# SLP3 (Band 7 domain-containing protein), Candida albicans [A0A1D8PTU3]

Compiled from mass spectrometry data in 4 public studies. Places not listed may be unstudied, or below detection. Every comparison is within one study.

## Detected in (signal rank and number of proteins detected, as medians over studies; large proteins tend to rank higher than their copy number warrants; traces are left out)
- bone marrow-derived macrophages (Mus musculus with Candida albicans) — rank 3700 of 9300 (1 study)
- cultured cells — rank 2500 of 3900 (2 studies, 2200 to 2800)

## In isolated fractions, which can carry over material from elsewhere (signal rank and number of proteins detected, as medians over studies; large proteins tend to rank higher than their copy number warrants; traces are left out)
- cultured cells, mitochondria — rank 550 of 2000 (1 study)

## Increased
- Lee medium vs YNB minimal medium, in Candida albicans SC5314 cells: 3.5× (n=4)
- Spider medium vs YNB minimal medium, in Candida albicans SC5314 cells: 3.7× (n=4)
- gid5 deletion vs wild type, in Candida albicans cells: 1.9× (n=3)